Rattus norvegicus Trafficking protein particle complex subunit 14 (Trappc14) [A0A0G2KAX2]

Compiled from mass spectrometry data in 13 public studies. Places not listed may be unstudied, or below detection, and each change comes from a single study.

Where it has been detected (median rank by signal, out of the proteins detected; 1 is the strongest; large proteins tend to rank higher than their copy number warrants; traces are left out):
• medial prefrontal cortex	#2400 of 4500 (1 study)
• hippocampus	#2800 of 5600 (5 studies, 2100 to 3400)
• brain	#3400 of 6100 (2 studies, 2700 to 4100)
• spinal cord	#3900 of 7100 (1 study)
• frontal cortex	#4300 of 6700 (1 study)
• INS-1E cells	#6000 of 10000 (1 study)

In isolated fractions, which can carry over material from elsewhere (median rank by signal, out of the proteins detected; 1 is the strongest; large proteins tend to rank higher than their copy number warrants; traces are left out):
• brain, synaptic vesicles	#370 of 3200 (1 study)

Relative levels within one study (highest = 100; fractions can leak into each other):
• fractions of INS-1E cells: nucleus 100, membranes 36, whole 27, cytoplasm 20

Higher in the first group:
• spontaneously hypertensive vs Wistar Kyoto rats, both 40 weeks old — frontal cortex of 40-week-old rats — 1.5x (n=4)

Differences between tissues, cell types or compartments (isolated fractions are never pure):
• nucleus vs total lysate — Rattus norvegicus INS-1E cells — 3.6x higher (n=3)

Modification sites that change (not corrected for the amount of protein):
• S495 phosphorylation (A0A0G2KAX2): tacrolimus vs DMSO/PEG vehicle — kidney of Wistar rats — 1.4x lower (n=5)